**FAH – Fumarylacetoacetase in Chlorocebus sabaeus**

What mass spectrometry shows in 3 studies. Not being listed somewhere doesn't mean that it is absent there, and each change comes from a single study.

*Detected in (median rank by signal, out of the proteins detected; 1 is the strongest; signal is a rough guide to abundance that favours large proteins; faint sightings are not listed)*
- COS-7 cells: rank 3200 of 7900 (1 study)
- Vero E6 cells (Chlorocebus sabaeus with Severe acute respiratory syndrome coronavirus 2): rank 3100 of 5300 (2 studies, 2400 to 3900)
- Vero E6 cells: rank 4100 of 6100 (1 study)